Title: MMS19 (MMS19 nucleotide excision repair protein) in Gallus gallus [A0A1D5PRI4]

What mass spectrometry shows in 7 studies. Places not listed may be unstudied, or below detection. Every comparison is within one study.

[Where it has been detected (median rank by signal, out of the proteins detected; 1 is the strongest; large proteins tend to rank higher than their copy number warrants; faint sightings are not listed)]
  DT40 cells — rank 820 of 5100 (2 studies, 330 to 1300)
  bursa of Fabricius (Gallus gallus with Reticuloendotheliosis virus) — rank 1800 of 5600 (1 study)
  chondrogenic micromass culture — rank 2200 of 5900 (1 study)
  brain — rank 2700 of 6300 (1 study)
  midbrain — rank 2700 of 5800 (1 study)
  liver — rank 3500 of 5300 (1 study)

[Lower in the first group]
  chondrogenic micromass cultures from chicken embryonic limb bud chondroprogenitor cells | day 15 vs day 1 of chondrogenic culture | 2.5-fold (n=3)
  chondrogenic micromass cultures from chicken embryonic limb bud chondroprogenitor cells | day 6 vs day 1 of chondrogenic culture | 2-fold (n=3)